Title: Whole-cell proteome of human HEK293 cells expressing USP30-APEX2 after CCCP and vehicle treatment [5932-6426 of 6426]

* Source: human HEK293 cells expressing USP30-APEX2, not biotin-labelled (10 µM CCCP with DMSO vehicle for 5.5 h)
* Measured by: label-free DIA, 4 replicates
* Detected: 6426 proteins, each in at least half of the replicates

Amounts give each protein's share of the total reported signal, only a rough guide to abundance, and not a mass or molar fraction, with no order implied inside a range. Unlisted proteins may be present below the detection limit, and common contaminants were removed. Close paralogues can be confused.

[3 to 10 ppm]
Long-chain specific acyl-CoA dehydrogenase, mitochondrial (ACADL); Peroxisomal acyl-coenzyme A oxidase 3 (ACOX3); Arf-GAP with dual PH domain-containing protein 1 (ADAP1); Adenylate cyclase type 9 (ADCY9); Aftiphilin (AFTPH); Arf-GAP domain and FG repeat-containing protein 2 (AGFG2); Cytosolic carboxypeptidase 1 (AGTPBP1); Alpha-ketoglutarate-dependent dioxygenase alkB homolog 3 (ALKBH3); Centrosome-associated protein ALMS1 (ALMS1); Activating molecule in BECN1-regulated autophagy protein 1 (AMBRA1); Angiomotin-like protein 1 (AMOTL1); Ankyrin repeat and death domain-containing protein 1A (ANKDD1A); Ankyrin repeat domain-containing protein 11 (ANKRD11); Ankyrin repeat domain-containing protein 35 (ANKRD35); Anthrax toxin receptor 1 (ANTXR1); AP-1 complex-associated regulatory protein (AP1AR); AP-4 complex subunit beta-1 (AP4B1); AP-4 complex subunit mu-1 (AP4M1); AP-5 complex subunit sigma-1 (AP5S1); AP-5 complex subunit zeta-1 (AP5Z1); Rho GTPase-activating protein 10 (ARHGAP10); Rho GTPase-activating protein 32 (ARHGAP32); Rho guanine nucleotide exchange factor 5 (ARHGEF5); Armadillo repeat-containing X-linked protein 2 (ARMCX2).
Arylsulfatase K (ARSK); Copper-transporting ATPase 2 (ATP7B); ATP synthase mitochondrial F1 complex assembly factor 2 (ATPAF2); 5-azacytidine-induced protein 2 (AZI2); Protein BANP (BANP); Basal cell adhesion molecule (BCAM); RNA 5'-monophosphate methyltransferase (BCDIN3D); B-cell CLL/lymphoma 9 protein (BCL9); Bromodomain-containing protein 9 (BRD9); Bromodomain and PHD finger-containing protein 3 (BRPF3); F-box/WD repeat-containing protein 1A (BTRC); Protein C10 (C12orf57); Uncharacterized protein C15orf39 (C15orf39); C2 domain-containing protein 2 (C2CD2); Mitochondrial protein C2orf69 (C2orf69); Calcineurin-binding protein cabin-1 (CABIN1); Calcium-binding and coiled-coil domain-containing protein 1 (CALCOCO1); Macrophage-capping protein (CAPG); Coiled-coil domain-containing protein 186 (CCDC186); Coiled-coil domain-containing protein 32 (CCDC32); Coiled-coil domain-containing protein 71L (CCDC71L); Cyclin-Q (CCNQ); CD109 antigen (CD109); CD320 antigen (CD320).
Membrane cofactor protein (CD46); CD9 antigen (CD9); Cell division cycle 7-related protein kinase (CDC7); Centrosomal protein of 192 kDa (CEP192); Centrosomal protein 20 (CEP20); Centrosome-associated protein 350 (CEP350); Centrosomal protein of 44 kDa (CEP44); Centrosomal protein of 83 kDa (CEP83); Cilia- and flagella-associated protein 410 (CFAP410); Cilia- and flagella-associated protein 97 (CFAP97); Chondroitin sulfate synthase 3 (CHSY3); Protein CLEC16A (CLEC16A); Calmin (CLMN); Battenin (CLN3); Clusterin (CLU); Metal transporter CNNM4 (CNNM4); Contactin-1 (CNTN1); Capping protein-inhibiting regulator of actin dynamics (CRACD); Dihydropyrimidinase-related protein 1 (CRMP1); Pro-cathepsin H (CTSH); Discoidin, CUB and LCCL domain-containing protein 2 (DCBLD2); DNA damage-inducible transcript 3 protein (DDIT3); Peroxisomal 2,4-dienoyl-CoA reductase [(3E)-enoyl-CoA-producing] (DECR2); Putative pre-mRNA-splicing factor ATP-dependent RNA helicase DHX32 (DHX32).
Divergent protein kinase domain 1B (DIPK1B); Disks large-associated protein 4 (DLGAP4); DnaJ homolog subfamily B member 2 (DNAJB2); Dual serine/threonine and tyrosine protein kinase (DSTYK); E3 ubiquitin-protein ligase DZIP3 (DZIP3); Transcription factor COE3 (EBF3/EBF1); Protein EFR3 homolog B (EFR3B); Echinoderm microtubule-associated protein-like 3 (EML3); Ephrin type-A receptor 3 (EPHA3/EPHA5/EPHA4); Glutamate-rich protein 1 (ERICH1); Exonuclease 1 (EXO1); Protein FAM234A (FAM234A); Protein FAM98C (FAM98C); Fanconi anemia group E protein (FANCE); Fanconi anemia group G protein (FANCG); FAST kinase domain-containing protein 1, mitochondrial (FASTKD1); F-box only protein 21 (FBXO21); F-box only protein 4 (FBXO4); F-box only protein 9 (FBXO9); IgG receptor FcRn large subunit p51 (FCGRT); F-BAR and double SH3 domains protein 2 (FCHSD2); Ferredoxin-2, mitochondrial (FDX2); Polyphosphoinositide phosphatase (FIG4); Folliculin (FLCN).
Formin-2 (FMN2); Forkhead box protein J2 (FOXJ2); Forkhead box protein O3B (FOXO3B/ZNF286B); Extracellular matrix organizing protein FRAS1 (FRAS1); FRAS1-related extracellular matrix protein 2 (FREM2); Frizzled-2 (FZD2); Flap endonuclease GEN homolog 1 (GEN1); Gap junction alpha-1 protein (GJA1); G kinase-anchoring protein 1 (GKAP1); Transcriptional activator GLI3 (GLI3); Guanine nucleotide-binding protein subunit alpha-12 (GNA12); Golgin subfamily A member 1 (GOLGA1); EKC/KEOPS complex subunit GON7 (GON7); Glycerol-3-phosphate acyltransferase 3 (GPAT3); Glypican-6 (GPC6); Glutamate receptor ionotropic, delta-1 (GRID1); GDNF-inducible zinc finger protein 1 (GZF1); Headcase protein homolog (HECA); Hypermethylated in cancer 2 protein (HIC2); HIG1 domain family member 1A, mitochondrial (HIGD1A); Heme oxygenase 1 (HMOX1); Protein Hook homolog 2 (HOOK2); Homeobox protein Hox-C9 (HOXC9); Putative hydroxypyruvate isomerase (HYI).
ICOS ligand (ICOSLG); DNA-binding protein inhibitor ID-4 (ID4); Gamma-interferon-inducible lysosomal thiol reductase (IFI30); Interferon-induced transmembrane protein 1 (IFITM1/IFITM3/IFITM2); Intraflagellar transport protein 46 homolog (IFT46); Mitochondrial inner membrane protease subunit 1 (IMMP1L); Alpha-internexin (INA); INO80 complex subunit B (INO80B); Iron-responsive element-binding protein 2 (IREB2); T-cell immunomodulatory protein (ITFG1); Integral membrane protein 2B (ITM2B); Junctional cadherin 5-associated protein (JCAD); Probable JmjC domain-containing histone demethylation protein 2C (JMJD1C); KATNB1-like protein 1 (KATNBL1); Kelch repeat and BTB domain-containing protein 11 (KBTBD11); Kelch repeat and BTB domain-containing protein 4 (KBTBD4); Lysine-specific demethylase 4B (KDM4B); Kinesin-like protein KIF18B (KIF18B); Kinesin light chain 3 (KLC3); Kelch-like protein 7 (KLHL7); Laminin subunit alpha-1 (LAMA1); Laminin subunit alpha-4 (LAMA4); Laminin subunit alpha-5 (LAMA5); La-related protein 1B (LARP1B).
LIM and calponin homology domains-containing protein 1 (LIMCH1); Lysosomal cobalamin transport escort protein LMBD1 (LMBRD1); Lysophospholipid acyltransferase LPCAT4 (LPCAT4); Acyl-CoA:lysophosphatidylglycerol acyltransferase 1 (LPGAT1); Leucine-rich repeat-containing protein 14 (LRRC14); Volume-regulated anion channel subunit LRRC8E (LRRC8E); Endoplasmic reticulum mannosyl-oligosaccharide 1,2-alpha-mannosidase (MAN1B1); Mitogen-activated protein kinase kinase kinase kinase 3 (MAP4K3); Meiosis regulator and mRNA stability factor 1 (MARF1); Methylmalonyl-CoA epimerase, mitochondrial (MCEE); Microspherule protein 1 (MCRS1); Histone-lysine N-methyltransferase MECOM (MECOM); Mediator of RNA polymerase II transcription subunit 11 (MED11); Mediator of RNA polymerase II transcription subunit 22 (MED22); Maternal embryonic leucine zipper kinase (MELK); Hepatocyte growth factor receptor (MET); RNA-binding protein MEX3B (MEX3B); RNA-binding protein MEX3D (MEX3D); [F-actin]-monooxygenase MICAL1 (MICAL1); Mesoderm induction early response protein 3 (MIER3); Max-like protein X (MLX); Cyanocobalamin reductase / alkylcobalamin dealkylase (MMACHC); C-type mannose receptor 2 (MRC2); Methionine-R-sulfoxide reductase B3 (MSRB3).
ATP synthase F(0) complex subunit 8 (MT-ATP8); Mitochondrial fission regulator 1 (MTFR1); Mitochondrial ribosome-associated GTPase 2 (MTG2); Mitochondrial nucleoid-associated protein 1 (MTNAP1); Multivesicular body subunit 12B (MVB12B); Myb-related protein B (MYBL2); NEDD4-binding protein 2 (N4BP2); Next to BRCA1 gene 1 protein (NBR1); Endonuclease 8-like 2 (NEIL2); Nexilin (NEXN); Transcriptional repressor NF-X1 (NFX1); Neuropilin-1 (NRP1); Histone-lysine N-methyltransferase, H3 lysine-36 specific (NSD1); Protein NYNRIN (NYNRIN); Prolyl 3-hydroxylase 2 (P3H2); Platelet-activating factor acetylhydrolase 2, cytoplasmic (PAFAH2); Pannexin-1 (PANX1); Poly(A) polymerase gamma (PAPOLG); Protein mono-ADP-ribosyltransferase PARP16 (PARP16); Protein mono-ADP-ribosyltransferase PARP9 (PARP9); Phenazine biosynthesis-like domain-containing protein (PBLD); Protocadherin-9 (PCDH9); Polycomb group RING finger protein 5 (PCGF5); Polycomb group RING finger protein 6 (PCGF6).
Dual specificity calcium/calmodulin-dependent 3',5'-cyclic nucleotide phosphodiesterase 1B (PDE1B); Pleckstrin homology-like domain family A member 3 (PHLDA3); Pleckstrin homology-like domain family B member 1 (PHLDB1); Pleckstrin homology-like domain family B member 2 (PHLDB2); Progesterone-induced-blocking factor 1 (PIBF1); GPI ethanolamine phosphate transferase 1 (PIGN); Serine/threonine-protein kinase PINK1, mitochondrial (PINK1); E3 ubiquitin-protein ligase Praja-1 (PJA1); Polycystin-2 (PKD2); 1-phosphatidylinositol 4,5-bisphosphate phosphodiesterase delta-3 (PLCD3); Plexin-A2 (PLXNA2/PLXNA4); Pogo transposable element with KRAB domain (POGK); DNA polymerase lambda (POLL); DNA-directed RNA polymerase II subunit GRINL1A, isoforms 4/5 (POLR2M); DNA-directed RNA polymerase III subunit RPC8 (POLR3H); Protein phosphatase 1E (PPM1E); PH and SEC7 domain-containing protein 3 (PSD3); Pentatricopeptide repeat-containing protein 2, mitochondrial (PTCD2); R3H domain-containing protein 1 (R3HDM1); Ras-related protein Rap-2a (RAP2A); Ras association domain-containing protein 7 (RASSF7); Ras association domain-containing protein 8 (RASSF8); Retinoblastoma-like protein 1 (RBL1); RNA-binding protein with multiple splicing 2 (RBPMS2).
RNA exonuclease 1 homolog (REXO1); DNA-binding protein RFX7 (RFX7); Guanine nucleotide exchange factor subunit RIC1 (RIC1); Receptor-interacting serine/threonine-protein kinase 2 (RIPK2); RecQ-mediated genome instability protein 1 (RMI1); 2-5A-dependent ribonuclease (RNASEL); E3 ubiquitin-protein ligase RNF170 (RNF170); Putative ribosomal protein eS26-like (RPS26P11); Small ribosomal subunit protein uS14 (RPS29); Ras-related protein R-Ras (RRAS); RNA polymerase I-specific transcription initiation factor RRN3 (RRN3); Radical S-adenosyl methionine domain-containing protein 1, mitochondrial (RSAD1); Rotatin (RTTN); RING1 and YY1-binding protein (RYBP); S100P-binding protein (S100PBP); Sal-like protein 2 (SALL2); Protein SCAI (SCAI); Sex comb on midleg-like protein 1 (SCML1); Protein-associating with the carboxyl-terminal domain of ezrin (SCYL3); Succinate dehydrogenase assembly factor 3, mitochondrial (SDHAF3); Sestrin-1 (SESN1); Scm-like with four MBT domains protein 2 (SFMBT2); SH3 and PX domain-containing protein 2A (SH3PXD2A); SH2 domain-containing adapter protein B (SHB).
Serine/threonine-protein kinase SIK2 (SIK2); Signal-induced proliferation-associated 1-like protein 3 (SIPA1L3); Monocarboxylate transporter 8 (SLC16A2); Thiamine transporter 1 (SLC19A2); Long-chain fatty acid transport protein 5 (SLC27A5); Proton-coupled zinc antiporter SLC30A5 (SLC30A5); Solute carrier family 35 member C2 (SLC35C2); Solute carrier family 41 member 3 (SLC41A3); Choline transporter-like protein 2 (SLC44A2); Sodium- and chloride-dependent glycine transporter 1 (SLC6A9); Sodium/hydrogen exchanger 1 (SLC9A1); Mothers against decapentaplegic homolog 1 (SMAD1); SWI/SNF-related matrix-associated actin-dependent regulator of chromatin subfamily D member 3 (SMARCD3); snRNA-activating protein complex subunit 4 (SNAPC4); Sorting nexin-8 (SNX8); Sortilin-related receptor (SORL1); Transcription factor SOX-21 (SOX21); Transcription factor SOX-5 (SOX5); Transcription factor Sp2 (SP2); Transcription factor Sp3 (SP3); Sperm-associated antigen 1 (SPAG1); Cytospin-B (SPECC1); Spatacsin (SPG11); Kunitz-type protease inhibitor 2 (SPINT2).
Afadin- and alpha-actinin-binding protein (SSX2IP); Syntaxin-binding protein 5 (STXBP5); Histone-lysine N-methyltransferase SUV39H1 (SUV39H1); Nesprin-1 (SYNE1); Transforming acidic coiled-coil-containing protein 2 (TACC2); TATA box-binding protein-associated factor RNA polymerase I subunit C (TAF1C); Transcription initiation factor TFIID subunit 3 (TAF3); Transcription factor 12 (TCF12); Poly(A) RNA polymerase GLD2 (TENT2); Calcineurin B homologous protein 3 (TESC); TGF-beta receptor type-1 (TGFBR1); Talin-2 (TLN2); Transmembrane protein 131 (TMEM131); Transmembrane protein 132E (TMEM132E); Transmembrane protein 186 (TMEM186); Transmembrane protein 237 (TMEM237); TNF receptor-associated factor 3 (TRAF3); E3 ubiquitin-protein ligase TRAF7 (TRAF7); Tribbles homolog 3 (TRIB3); tRNA methyltransferase 10 homolog A (TRMT10A); tRNA (adenine(58)-N(1))-methyltransferase, mitochondrial (TRMT61B); Tetratricopeptide repeat protein 12 (TTC12); Gamma-tubulin complex component 5 (TUBGCP5); Golgi apparatus membrane protein TVP23 homolog B (TVP23B).
Ubiquitin-related modifier 1 (URM1); Ubiquitin carboxyl-terminal hydrolase 32 (USP32); Ubiquitin carboxyl-terminal hydrolase 33 (USP33); Ubiquitin carboxyl-terminal hydrolase 54 (USP54); Uronyl 2-sulfotransferase (UST); UV-stimulated scaffold protein A (UVSSA); Vacuolar protein sorting-associated protein 37A (VPS37A); Visinin-like protein 1 (VSNL1); NEDD4-like E3 ubiquitin-protein ligase WWP1 (WWP1); Protein YIPF2 (YIPF2); Zinc finger and BTB domain-containing protein 11 (ZBTB11); Zinc finger and BTB domain-containing protein 2 (ZBTB2); DBF4-type zinc finger-containing protein 2 (ZDBF2); Palmitoyltransferase ZDHHC3 (ZDHHC3); Zinc finger E-box-binding homeobox 1 (ZEB1); Zinc finger protein 217 (ZNF217); Zinc finger protein 275 (ZNF275); Zinc finger protein 292 (ZNF292); Zinc finger protein 316 (ZNF316); Zinc finger protein 362 (ZNF362); Zinc finger protein 507 (ZNF507); Zinc finger protein 511 (ZNF511); Zinc finger protein 574 (ZNF574); Zinc finger protein 581 (ZNF581).
Zinc finger protein 589 (ZNF589); Zinc finger protein 618 (ZNF618); Zinc finger protein 644 (ZNF644); Zinc finger protein 75D (ZNF75D); E3 ubiquitin-protein ligase ZNRF2 (ZNRF2); ZZ-type zinc finger-containing protein 3 (ZZZ3).

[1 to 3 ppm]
ATP-binding cassette sub-family D member 1 (ABCD1); A-kinase anchor protein 11 (AKAP11); Nucleic acid dioxygenase ALKBH1 (ALKBH1); Alpha-methylacyl-CoA racemase (AMACR); Ankyrin repeat domain-containing protein 40 (ANKRD40); Serine/threonine-protein phosphatase 6 regulatory ankyrin repeat subunit B (ANKRD44); Anthrax toxin receptor 2 (ANTXR2); AP-3 complex subunit beta-2 (AP3B2); AP-5 complex subunit beta-1 (AP5B1); Amyloid-beta A4 precursor protein-binding family A member 2 (APBA2); Abnormal spindle-like microcephaly-associated protein (ASPM); Cyclic AMP-dependent transcription factor ATF-1 (ATF1); Cyclic AMP-dependent transcription factor ATF-2 (ATF2); Polyamine-transporting ATPase 13A3 (ATP13A3); BBSome complex member BBS4 (BBS4); BBSome complex member BBS7 (BBS7).
Bone morphogenetic protein receptor type-1A (BMPR1A); Coiled-coil domain-containing protein 14 (CCDC14); Coiled-coil domain-containing protein 28A (CCDC28A); Coiled-coil domain-containing protein 82 (CCDC82); Cyclin-dependent kinase 2-associated protein 1 (CDK2AP1/CDK2AP2); CDK5 regulatory subunit-associated protein 2 (CDK5RAP2); CCAAT/enhancer-binding protein gamma (CEBPG); Centrosomal protein of 112 kDa (CEP112); Centrosomal protein of 120 kDa (CEP120); Cell growth regulator with EF hand domain protein 1 (CGREF1); Contactin-associated protein 1 (CNTNAP1); Cytoplasmic polyadenylation element-binding protein 4 (CPEB4); CREB/ATF bZIP transcription factor (CREBZF); Disabled homolog 2 (DAB2); Death-associated protein kinase 1 (DAPK1); Diacylglycerol O-acyltransferase 1 (DGAT1).
DnaJ homolog subfamily B member 4 (DNAJB4); Band 4.1-like protein 1 (EPB41L1); Transcription factor ETV6 (ETV6); Protein phosphatase EYA2 (EYA2); Protein FAM193A (FAM193A); Formin-like protein 3 (FMNL3); Hepatocyte nuclear factor 3-alpha (FOXA1); Neuromodulin (GAP43); Germ cell-less protein-like 1 (GMCL1); Glycerol-3-phosphate acyltransferase 1, mitochondrial (GPAM); G-protein coupled receptor family C group 5 member C (GPRC5C); G protein-regulated inducer of neurite outgrowth 1 (GPRIN1); Protein Aster-B (GRAMD1B); Guanylate cyclase soluble subunit beta-1 (GUCY1B1); Histone deacetylase 4 (HDAC4); Homer protein homolog 3 (HOMER3).
Homeobox protein Hox-A5 (HOXA5); Homeobox protein Hox-D13 (HOXD13); Heat shock factor protein 2 (HSF2); Integrin beta-5 (ITGB5); Tyrosine-protein kinase ITK/TSK (ITK); Protein Jade-1 (JADE1); KAT8 regulatory NSL complex subunit 2 (KANSL2); Histone acetyltransferase KAT2B (KAT2B); BTB/POZ domain-containing protein KCTD17 (KCTD17); KICSTOR complex protein kaptin (KPTN); Ligand-dependent corepressor (LCOR); Hormone-sensitive lipase (LIPE); Serine/threonine-protein kinase LMTK2 (LMTK2); Protein LTO1 homolog (LTO1); LysM and putative peptidoglycan-binding domain-containing protein 1 (LYSMD1); Melanoma-associated antigen D4 (MAGED4).
Alpha-mannosidase 2C1 (MAN2C1); Mediator of RNA polymerase II transcription subunit 13-like (MED13L); Probable methyltransferase-like protein 25 (METTL25); Major facilitator superfamily domain-containing protein 9 (MFSD9); Misshapen-like kinase 1 (MINK1); Protein AF-10 (MLLT10); Protein AF-9 (MLLT3); Microtubule-associated tumor suppressor 1 (MTUS1); Nuclear receptor coactivator 1 (NCOA1); NADH dehydrogenase (ubiquinone) complex I, assembly factor 6 (NDUFAF6); Nebulette (NEBL); Neogenin (NEO1); GATOR1 complex protein NPRL3 (NPRL3); ORC ubiquitin ligase 1 (OBI1); Overexpressed in colon carcinoma 1 protein (OCC1); Transmembrane prolyl 4-hydroxylase (P4HTM).
PPP2R1A-PPP2R2A-interacting phosphatase regulator 1 (PABIR1); Polyadenylate-binding protein-interacting protein 2 (PAIP2); PCNA-interacting partner (PARPBP); Pecanex-like protein 3 (PCNX3); Plasmanylethanolamine desaturase 1 (PEDS1); Pleckstrin homology-like domain family B member 3 (PHLDB3); 1-phosphatidylinositol 4,5-bisphosphate phosphodiesterase beta-4 (PLCB4); Pleckstrin homology domain-containing family A member 3 (PLEKHA3); Pleckstrin homology domain-containing family G member 3 (PLEKHG3); Protein PMS2CL (PMS2CL); POU domain, class 3, transcription factor 3 (POU3F3); Protein phosphatase 1 regulatory subunit 12B (PPP1R12B); Apoptosis-stimulating of p53 protein 1 (PPP1R13B); Neurabin-1 (PPP1R9A); Proline/serine-rich coiled-coil protein 1 (PSRC1); Prostate tumor-overexpressed gene 1 protein (PTOV1).
Peroxidasin homolog (PXDN); DNA repair and recombination protein RAD54B (RAD54B); Ribosomal biogenesis factor (RBIS); Probable RNA-binding protein 23 (RBM23); RANBP2-like and GRIP domain-containing protein 1 (RGPD1/RGPD2); Regulator of G-protein signaling 18 (RGS18); Receptor-interacting serine/threonine-protein kinase 4 (RIPK4); E3 ubiquitin-protein ligase RLIM (RLIM); E3 ubiquitin-protein ligase RNF10 (RNF10); E3 ubiquitin-protein ligase RNF149 (RNF149); E3 ubiquitin-protein ligase RNF168 (RNF168); Syndecan-1 (SDC1); Succinate dehydrogenase assembly factor 1, mitochondrial (SDHAF1); Sestrin-3 (SESN3); Signal-induced proliferation-associated 1-like protein 2 (SIPA1L2); Homeobox protein SIX5 (SIX5).
Equilibrative nucleoside transporter 2 (SLC29A2); Cystine/glutamate transporter (SLC7A11); Synaptosomal-associated protein 25 (SNAP25); Sorting nexin-14 (SNX14); Sorting nexin-33 (SNX33); Sorbin and SH3 domain-containing protein 1 (SORBS1); Transcription factor SOX-12 (SOX12); Sphingosine kinase 2 (SPHK2); Signal peptide peptidase-like 2B (SPPL2B); DNA-dependent metalloprotease SPRTN (SPRTN); Sterol regulatory element-binding protein 2 (SREBF2); CMP-N-acetylneuraminate-beta-galactosamide-alpha-2,3-sialyltransferase 4 (ST3GAL4); Signal transducer and activator of transcription 6 (STAT6); Small ubiquitin-related modifier 3 (SUMO3); KICSTOR complex protein SZT2 (SZT2); TATA box-binding protein-associated factor RNA polymerase I subunit A (TAF1A).
TBC1 domain family member 7 (TBC1D7); Transcription elongation factor A N-terminal and central domain-containing protein 2 (TCEANC2); Terminal nucleotidyltransferase 4A (TENT4A); Transcription factor E3 (TFE3); Peroxynitrite isomerase THAP4 (THAP4); Tigger transposable element-derived protein 1 (TIGD1); Membralin (TMEM259); Transmembrane protein 59 (TMEM59); DGAT1/2-independent enzyme synthesizing storage lipids (TMEM68); Transmembrane and ubiquitin-like domain-containing protein 2 (TMUB2); Tubulin polyglutamylase complex subunit 1 (TPGS1); Tetraspanin-7 (TSPAN7); Tetratricopeptide repeat protein 17 (TTC17); Transcription termination factor 1 (TTF1); UBX domain-containing protein 8 (UBXN8); Vesicle-associated membrane protein 4 (VAMP4).
Protein N-lysine methyltransferase METTL21D (VCPKMT); Vacuolar protein sorting-associated protein 37C (VPS37C); WD repeat and coiled-coil-containing protein (WDCP); Winged helix repair factor 1 (WHR1); Endoribonuclease YbeY (YBEY); Zinc finger MYM-type protein 1 (ZMYM1); Zinc finger protein 131 (ZNF131); Zinc finger protein 724 (ZNF724); NFX1-type zinc finger-containing protein 1 (ZNFX1).

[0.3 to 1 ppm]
BCL2/adenovirus E1B 19 kDa protein-interacting protein 3 (BNIP3); Breast cancer metastasis-suppressor 1 (BRMS1); Uncharacterized protein C1orf50 (C1orf50); Calcium-binding and coiled-coil domain-containing protein 2 (CALCOCO2); DEP domain-containing mTOR-interacting protein (DEPTOR); Homeobox protein DLX-1 (DLX1); Oxaloacetate tautomerase FAHD2B, mitochondrial (FAHD2B); SOSS complex subunit C (INIP); Centromere protein R (ITGB3BP); Putative E3 ubiquitin-protein ligase makorin-4 (MKRN4P/MKRN1); Pleckstrin homology domain-containing family G member 1 (PLEKHG1); Centrosomal protein POC5 (POC5); Protein sidekick-2 (SDK2); Spindlin-2A (SPIN2A/SPIN2B); Rho GTPase-activating protein SYDE1 (SYDE1); Transcriptional adapter 1 (TADA1); Transcription elongation factor A protein-like 3 (TCEAL3); Hamartin (TSC1).
Alpha-tocopherol transfer protein-like (TTPAL); Ubiquitin carboxyl-terminal hydrolase 1 (USP1).

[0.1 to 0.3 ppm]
Apoptosis-resistant E3 ubiquitin protein ligase 1 (AREL1); cAMP-dependent protein kinase inhibitor alpha (PKIA); Transmembrane protein 131-like (TMEM131L); Trinucleotide repeat-containing gene 6C protein (TNRC6C).